# Oryza sativa Os04g0556300, Glutathione peroxidase

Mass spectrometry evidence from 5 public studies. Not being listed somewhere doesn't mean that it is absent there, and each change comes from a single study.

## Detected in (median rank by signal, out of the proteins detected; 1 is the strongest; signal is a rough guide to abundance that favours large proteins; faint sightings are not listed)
seed — #320 of 6000 (1 study)
leaf — #390 of 7500 (3 studies, 220 to 1800)
seedling — #320 of 4200 (1 study)
shoot (Oryza sativa with Rhizoctonia solani) — #1300 of 4300 (1 study)
shoot — #1500 of 4300 (1 study)

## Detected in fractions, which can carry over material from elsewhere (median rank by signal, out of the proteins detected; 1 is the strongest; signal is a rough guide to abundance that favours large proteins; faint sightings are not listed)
shoot, extracellular vesicles (Oryza sativa with Rhizoctonia solani) — #940 of 3300 (1 study)
shoot, extracellular vesicles — #1000 of 3900 (1 study)

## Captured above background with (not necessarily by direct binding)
pull-down from GPX1-overexpressing line vs wild type [pull-downs from native extracts of 2-week-old rice seedlings]: 2400x (n=3)

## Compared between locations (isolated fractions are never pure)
seed vs leaf [Oryza sativa]: 1.6x higher (n=3)